Proline-rich protein 7 (PRR7) in Homo sapiens

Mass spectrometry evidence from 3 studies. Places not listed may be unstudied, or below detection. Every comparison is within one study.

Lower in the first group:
  proliferative early-passage human IMR90 lung fibroblasts | DMAG-17 (3 days) vs untreated | quantified only in untreated (n=3)
  post-mortem middle temporal lobe grey matter from human donors | early-onset Alzheimer's disease vs age-matched cognitively unimpaired younger controls | 1.6× (n=11)
  post-mortem middle temporal lobe grey matter from human donors | late-onset Alzheimer's disease vs age-matched cognitively unimpaired older controls | 1.5× (n=31)

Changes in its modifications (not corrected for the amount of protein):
  S190 phosphorylation (Q8TB68): human PANC-1 pancreatic carcinoma cells | vvDD-IL2 vaccinia virus infection vs mock | 1.3× lower (n=4)